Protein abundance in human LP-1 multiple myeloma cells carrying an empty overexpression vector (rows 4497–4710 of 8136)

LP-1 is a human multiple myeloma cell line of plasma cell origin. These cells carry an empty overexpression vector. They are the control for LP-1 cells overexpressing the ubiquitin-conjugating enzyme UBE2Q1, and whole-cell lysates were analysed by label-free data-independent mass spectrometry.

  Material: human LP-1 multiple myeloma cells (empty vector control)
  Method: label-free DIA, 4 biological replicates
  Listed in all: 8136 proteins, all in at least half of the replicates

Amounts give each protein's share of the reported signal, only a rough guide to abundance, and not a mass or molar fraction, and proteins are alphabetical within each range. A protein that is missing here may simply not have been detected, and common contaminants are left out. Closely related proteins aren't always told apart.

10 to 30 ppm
  ACBD6 (Acyl-CoA-binding domain-containing protein 6)
  ACTR5 (Actin-related protein 5)
  AGAP3 (Arf-GAP with GTPase, ANK repeat and PH domain-containing protein 3)
  AGPAT1 (1-acyl-sn-glycerol-3-phosphate acyltransferase alpha)
  AKAP13 (A-kinase anchor protein 13)
  ANKHD1 (Ankyrin repeat and KH domain-containing protein 1)
  APOL1 (Apolipoprotein L1)
  ARHGEF18 (Rho guanine nucleotide exchange factor 18)
  ARRB1 (Beta-arrestin-1)
  ASCC2 (Activating signal cointegrator 1 complex subunit 2)
  ATF2 (Cyclic AMP-dependent transcription factor ATF-2)
  BAG1 (BAG family molecular chaperone regulator 1)
  BCL3 (B-cell lymphoma 3 protein)
  BCL9 (B-cell CLL/lymphoma 9 protein)
  BLTP3B (Bridge-like lipid transfer protein family member 3B)
  BRD3 (Bromodomain-containing protein 3)
  BUB1B (Mitotic checkpoint serine/threonine-protein kinase BUB1 beta)
  C19orf47 (Uncharacterized protein C19orf47)
  CBX2 (Chromobox protein homolog 2)
  CCDC127 (Coiled-coil domain-containing protein 127)
  CCDC61 (Centrosomal protein CCDC61)
  CCDC91 (Coiled-coil domain-containing protein 91)
  CD320 (CD320 antigen)
  CD53 (Leukocyte surface antigen CD53)
  CD55 (Complement decay-accelerating factor)
  CDK13 (Cyclin-dependent kinase 13)
  CDK16 (Cyclin-dependent kinase 16)
  CEMIP2 (Cell surface hyaluronidase CEMIP2)
  CEP135 (Centrosomal protein of 135 kDa)
  CHD8 (Chromodomain-helicase-DNA-binding protein 8)
  CLIP1 (CAP-Gly domain-containing linker protein 1)
  CMTM6 (CKLF-like MARVEL transmembrane domain-containing protein 6)
  COL19A1 (Collagen alpha-1(XIX) chain)
  COQ5 (2-methoxy-6-polyprenyl-1,4-benzoquinol methylase, mitochondrial)
  CRABP2 (Cellular retinoic acid-binding protein 2)
  CRADD (Death domain-containing protein CRADD)
  CSTB (Cystatin-B)
  CUX1 (Homeobox protein cut-like 1)
  CWF19L2 (CWF19-like protein 2)
  CYBA (Cytochrome b-245 light chain)
  DHX35 (Probable ATP-dependent RNA helicase DHX35)
  DIAPH2 (Protein diaphanous homolog 2)
  DIS3L (DIS3-like exonuclease 1)
  DLGAP5 (Disks large-associated protein 5)
  DNA2 (DNA replication ATP-dependent helicase/nuclease DNA2)
  DNAJB4 (DnaJ homolog subfamily B member 4)
  DSTYK (Dual serine/threonine and tyrosine protein kinase)
  EIF4E3 (Eukaryotic translation initiation factor 4E type 3)
  ELP5 (Elongator complex protein 5)
  EXOC7 (Exocyst complex component 7)
  FADS1 (Acyl-CoA (8-3)-desaturase)
  FAM111B (Serine protease FAM111B)
  FANCD2 (Fanconi anemia group D2 protein)
  FARS2 (Phenylalanine--tRNA ligase, mitochondrial)
  FBXO7 (F-box only protein 7)
  FGFR1OP2 (FGFR1 oncogene partner 2)
  FKBP14 (Peptidyl-prolyl cis-trans isomerase FKBP14)
  GALNT1 (Polypeptide N-acetylgalactosaminyltransferase 1)
  GATD1 (Glutamine amidotransferase-like class 1 domain-containing protein 1)
  GCFC2 (Intron Large complex component GCFC2)
  GCHFR (GTP cyclohydrolase 1 feedback regulatory protein)
  GIT2 (ARF GTPase-activating protein GIT2)
  GMEB1 (Glucocorticoid modulatory element-binding protein 1)
  GNG7 (Guanine nucleotide-binding protein G(I)/G(S)/G(O) subunit gamma-7)
  GNL3L (Guanine nucleotide-binding protein-like 3-like protein)
  GOLGA5 (Golgin subfamily A member 5)
  GOLIM4 (Golgi integral membrane protein 4)
  GSE1 (Genetic suppressor element 1)
  GTPBP10 (GTP-binding protein 10)
  GTSE1 (G2 and S phase-expressed protein 1)
  H1-0 (Histone H1.0)
  HAUS3 (HAUS augmin-like complex subunit 3)
  HCK (Tyrosine-protein kinase HCK)
  HDHD3 (Haloacid dehalogenase-like hydrolase domain-containing protein 3)
  HLA-E (HLA class I histocompatibility antigen, alpha chain E)
  IBA57 (Iron-sulfur cluster assembly factor IBA57, mitochondrial)
  INF2 (Inverted formin-2)
  INO80C (INO80 complex subunit C)
  IRS1 (Insulin receptor substrate 1)
  ITGAL (Integrin alpha-L)
  ITGB5 (Integrin beta-5)
  ITM2C (Integral membrane protein 2C)
  KAT14 (Cysteine-rich protein 2-binding protein)
  KATNA1 (Katanin p60 ATPase-containing subunit A1)
  KCMF1 (E3 ubiquitin-protein ligase KCMF1)
  KCTD10 (BTB/POZ domain-containing adapter for CUL3-mediated RhoA degradation protein 3)
  KDM4B (Lysine-specific demethylase 4B)
  KIF14 (Kinesin-like protein KIF14)
  KLHL18 (Kelch-like protein 18)
  KYAT1 (Kynurenine--oxoglutarate transaminase 1)
  LRIF1 (Ligand-dependent nuclear receptor-interacting factor 1)
  MAN2B2 (Epididymis-specific alpha-mannosidase)
  MAP4K5 (Mitogen-activated protein kinase kinase kinase kinase 5)
  MAPKAPK2 (MAP kinase-activated protein kinase 2)
  MARK3 (MAP/microtubule affinity-regulating kinase 3)
  MCEE (Methylmalonyl-CoA epimerase, mitochondrial)
  MDP1 (Magnesium-dependent phosphatase 1)
  MEA1 (Male-enhanced antigen 1)
  MEAF6 (Chromatin modification-related protein MEAF6)
  METTL14 (N(6)-adenosine-methyltransferase non-catalytic subunit METTL14)
  MIDEAS (Mitotic deacetylase-associated SANT domain protein)
  MIF4GD (MIF4G domain-containing protein)
  MMACHC (Cyanocobalamin reductase / alkylcobalamin dealkylase)
  MND1 (Meiotic nuclear division protein 1 homolog)
  MOCS2 (Molybdopterin synthase sulfur carrier subunit)
  MPDU1 (Mannose-P-dolichol utilization defect 1 protein)
  MRPL33 (Large ribosomal subunit protein bL33m)
  MTIF3 (Translation initiation factor IF-3, mitochondrial)
  MTMR1 (Phosphatidylinositol-3-phosphate phosphatase MTMR1)
  MTMR12 (Myotubularin-related protein 12)
  MTMR14 (Phosphatidylinositol-3,5-bisphosphate 3-phosphatase MTMR14)
  MTMR6 (Phosphatidylinositol-3,5-bisphosphate 3-phosphatase MTMR6)
  MTRES1 (Mitochondrial transcription rescue factor 1)
  NDUFB7 (NADH dehydrogenase [ubiquinone] 1 beta subcomplex subunit 7)
  NEU3 (Sialidase-3)
  NMI (N-myc-interactor)
  NMNAT3 (Nicotinamide/nicotinic acid mononucleotide adenylyltransferase 3)
  NQO2 (Ribosyldihydronicotinamide dehydrogenase [quinone])
  NSMCE1 (Non-structural maintenance of chromosomes element 1 homolog)
  OPTN (Optineurin)
  OTUD4 (OTU domain-containing protein 4)
  PALM2AKAP2 (PALM2-AKAP2 fusion protein)
  PBLD (Phenazine biosynthesis-like domain-containing protein)
  PCMTD1 (Protein-L-isoaspartate O-methyltransferase domain-containing protein 1)
  PDPR (Pyruvate dehydrogenase phosphatase regulatory subunit, mitochondrial)
  PHF19 (PHD finger protein 19)
  PHYKPL (5-phosphohydroxy-L-lysine phospho-lyase)
  PIK3C2A (Phosphatidylinositol 4-phosphate 3-kinase C2 domain-containing subunit alpha)
  PKP2 (Plakophilin-2)
  PLEKHF2 (Pleckstrin homology domain-containing family F member 2)
  POGK (Pogo transposable element with KRAB domain)
  POLA1 (DNA polymerase alpha catalytic subunit)
  POLG (DNA polymerase subunit gamma-1)
  POMP (Proteasome maturation protein)
  PPP6R2 (Serine/threonine-protein phosphatase 6 regulatory subunit 2)
  PREX1 (Phosphatidylinositol 3,4,5-trisphosphate-dependent Rac exchanger 1 protein)
  PRMT9 (Protein arginine N-methyltransferase 9)
  PRPF18 (Pre-mRNA-splicing factor 18)
  PTP4A1 (Protein tyrosine phosphatase type IVA 1)
  PTPMT1 (Phosphatidylglycerophosphatase and protein-tyrosine phosphatase 1)
  PUSL1 (tRNA pseudouridine synthase-like 1)
  QNG1 (Queuosine 5'-phosphate N-glycosylase/hydrolase)
  QPCTL (Glutaminyl-peptide cyclotransferase-like protein)
  QPRT (Nicotinate-nucleotide pyrophosphorylase [carboxylating])
  RAB9A (Ras-related protein Rab-9A)
  RAD54B (DNA repair and recombination protein RAD54B)
  RBM45 (RNA-binding protein 45)
  RBM4B (RNA-binding protein 4B)
  RGS14 (Regulator of G-protein signaling 14)
  RIPK1 (Receptor-interacting serine/threonine-protein kinase 1)
  RIPK2 (Receptor-interacting serine/threonine-protein kinase 2)
  RNASEH1 (Ribonuclease H1)
  RNF138 (E3 ubiquitin-protein ligase RNF138)
  RNPC3 (RNA-binding region-containing protein 3)
  RP9 (Retinitis pigmentosa 9 protein)
  RPP21 (Ribonuclease P protein subunit p21)
  RPP25L (Ribonuclease P protein subunit p25-like protein)
  RRP36 (Ribosomal RNA processing protein 36 homolog)
  SARM1 (NAD(+) hydrolase SARM1)
  SCYL2 (SCY1-like protein 2)
  SEPTIN8 (Septin-8)
  SHCBP1 (SHC SH2 domain-binding protein 1)
  SIKE1 (Suppressor of IKBKE 1)
  SIN3B (Paired amphipathic helix protein Sin3b)
  SLC25A40 (Mitochondrial glutathione transporter SLC25A40)
  SLC30A7 (Zinc transporter 7)
  SLC38A5 (Sodium-coupled neutral amino acid transporter 5)
  SLC7A1 (High affinity cationic amino acid transporter 1)
  SLITRK4 (SLIT and NTRK-like protein 4)
  SMG7 (Nonsense-mediated mRNA decay factor SMG7)
  SMPD4 (Sphingomyelin phosphodiesterase 4)
  SNX4 (Sorting nexin-4)
  SPATS2 (Spermatogenesis-associated serine-rich protein 2)
  SPG21 (Maspardin)
  STX16 (Syntaxin-16)
  STX8 (Syntaxin-8)
  SUPT7L (STAGA complex 65 subunit gamma)
  SUV39H1 (Histone-lysine N-methyltransferase SUV39H1)
  SYNM (Synemin)
  SZRD1 (SUZ RNA-binding domain-containing)
  TAF1 (Transcription initiation factor TFIID subunit 1)
  TAF7 (Transcription initiation factor TFIID subunit 7)
  TBC1D10B (TBC1 domain family member 10B)
  TBC1D13 (TBC1 domain family member 13)
  TBC1D24 (TBC1 domain family member 24)
  TDP1 (Tyrosyl-DNA phosphodiesterase 1)
  TEFM (Transcription elongation factor, mitochondrial)
  TIMM10B (Mitochondrial import inner membrane translocase subunit Tim10 B)
  TMCC3 (Transmembrane and coiled-coil domain protein 3)
  TMEM135 (Transmembrane protein 135)
  TMEM214 (Transmembrane protein 214)
  TNRC18 (Trinucleotide repeat-containing gene 18 protein)
  TOMM5 (Mitochondrial import receptor subunit TOM5 homolog)
  TOP3B (DNA topoisomerase 3-beta-1)
  TREX1 (Three-prime repair exonuclease 1)
  TRIM26 (Tripartite motif-containing protein 26)
  TTC27 (Tetratricopeptide repeat protein 27)
  TUBGCP3 (Gamma-tubulin complex component 3)
  TUBGCP4 (Gamma-tubulin complex component 4)
  UBR1 (E3 ubiquitin-protein ligase UBR1)
  UQCC1 (Ubiquinol-cytochrome c reductase complex assembly factor 1)
  UTRN (Utrophin)
  UXT (Protein UXT)
  VPS35L (VPS35 endosomal protein-sorting factor-like)
  VPS53 (Vacuolar protein sorting-associated protein 53 homolog)
  VPS8 (Vacuolar protein sorting-associated protein 8 homolog)
  WASF2 (Actin-binding protein WASF2)
  WBP2 (WW domain-binding protein 2)
  WDR81 (WD repeat-containing protein 81)
  YEATS2 (YEATS domain-containing protein 2)
  ZNF24 (Zinc finger protein 24)
  ZNF318 (Zinc finger protein 318)
  ZNHIT6 (Box C/D snoRNA protein 1)
  ZWINT (Outer kinetochore KNL1 complex subunit ZWINT)